== Danio rerio scp2b – Sterol carrier protein 2b ==

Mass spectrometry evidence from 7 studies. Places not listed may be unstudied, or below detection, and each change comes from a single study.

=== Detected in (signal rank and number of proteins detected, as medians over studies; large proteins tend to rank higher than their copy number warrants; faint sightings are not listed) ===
ventricle: rank 400 of 5000 (1 study)
atrium: rank 620 of 5300 (1 study)
liver: rank 800 of 5200 (1 study)
PAC2 cells: rank 1200 of 6400 (1 study)
eye: rank 890 of 2700 (1 study)
embryo: rank 1200 of 3800 (1 study)
larval trunk: rank 1700 of 5700 (1 study)
sperm: rank 2300 of 4700 (1 study)

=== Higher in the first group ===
day 28 (late stationary phase) vs day 4 (early exponential phase) — zebrafish PAC2 embryonic cell line cultured cells — 1.7x (n=3)